N2-Acetylornithine

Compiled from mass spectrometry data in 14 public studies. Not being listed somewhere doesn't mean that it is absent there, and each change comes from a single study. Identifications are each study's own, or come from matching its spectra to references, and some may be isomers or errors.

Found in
- liver (Mus musculus)  2 studies
- larva (Danio rerio)  1 study
- fibroblasts (Homo sapiens)  1 study
- HT-1080 cells (Homo sapiens)  1 study
- clear cell renal cell carcinoma (Homo sapiens)  1 study
- kidney (Homo sapiens)  1 study
- bone marrow (Mus musculus)  1 study
- skeletal muscle (Mus musculus)  1 study
- soft tissue sarcoma (Mus musculus)  1 study
- blood plasma (Mus musculus)  1 study
- Fh1fl/fl cells (Mus musculus)  1 study
- Fh1-/- cells (Mus musculus)  1 study
- heart (Mus musculus)  1 study
- kidney (Mus musculus)  1 study
- lung (Mus musculus)  1 study
- embryonic liver (Mus musculus)  1 study
- embryonic cerebrospinal fluid (Mus musculus)  1 study
- blood serum (Mus musculus)  1 study
- small cell lung cancer cells (Mus musculus)  1 study
- cerebral cortex (Rattus norvegicus)  1 study

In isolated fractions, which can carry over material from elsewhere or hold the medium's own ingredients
- heart interstitial fluid, interstitial fluid (Mus musculus)  1 study
- kidney interstitial fluid, interstitial fluid (Mus musculus)  1 study
- liver interstitial fluid, interstitial fluid (Mus musculus)  1 study
- lung interstitial fluid, interstitial fluid (Mus musculus)  1 study

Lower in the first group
- 5 days low serum vs standard culture, patient fibroblasts [cultured human fibroblasts from patients]: 2.4x (n=7)
- 5 days low serum vs standard culture, control fibroblasts [cultured human fibroblasts from patients]: 3.3x (n=7)
- nit1 knockout vs wild type [leaves of soil-grown Arabidopsis thaliana Col-0 plants, 4 weeks old]: 1.8x (n=6)